**Ribosome biogenesis regulatory protein (NCU08121) in Neurospora crassa**

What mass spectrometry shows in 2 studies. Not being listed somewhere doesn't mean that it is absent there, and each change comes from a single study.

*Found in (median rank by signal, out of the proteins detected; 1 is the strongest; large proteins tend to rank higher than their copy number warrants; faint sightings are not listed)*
* cultured cells | no. 1600 of 2800 (1 study)
* mycelium | no. 2300 of 3600 (1 study)
* conidia | no. 2300 of 3600 (1 study)